**ATNPC1-2 (Patched family protein), Arabidopsis thaliana**

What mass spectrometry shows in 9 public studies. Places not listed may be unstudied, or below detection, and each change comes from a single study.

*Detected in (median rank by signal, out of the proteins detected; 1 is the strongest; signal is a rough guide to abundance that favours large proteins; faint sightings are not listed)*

* seed; #770 of 4600 (2 studies, 710 to 820)
* seedling; #2900 of 5300 (2 studies, 1800 to 4000)
* whole plant; #5700 of 10000 (1 study)

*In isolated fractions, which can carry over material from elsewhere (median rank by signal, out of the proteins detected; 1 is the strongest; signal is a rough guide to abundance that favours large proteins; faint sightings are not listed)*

* seed, polysomes; #300 of 5300 (1 study)
* seed, monosomes; #510 of 6300 (1 study)
* inflorescence, nuclei-enriched extract; #500 of 3200 (1 study)

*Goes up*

* seeds of Arabidopsis thaliana accession Cvi-0 | imbibed (48 h) vs after-ripened seeds, monosomal fraction | 3.4× (n=3)
* seeds of Arabidopsis thaliana accession Cvi-0 vs seeds of Arabidopsis thaliana accession Col-0 | Cvi-0 vs Col-0, imbibed seeds, monosomal fraction | 5.2× (n=3)

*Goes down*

* roots of 14-day-old Arabidopsis thaliana seedlings grown on MS Gelzan plates | proUBQ10::sfGFP-MfnG (OMY-producing) vs wild type | 1.5× (n=3)
* seeds of Arabidopsis thaliana Col-0 | 48 h vs 26 h after imbibition | 3× (n=3)

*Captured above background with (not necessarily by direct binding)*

* streptavidin pull-downs from roots of Arabidopsis thaliana seedlings fed biotin | CASP1-TurboID vs plasma membrane TurboID (SYP122) | quantified only in CASP1-TurboID (n=3)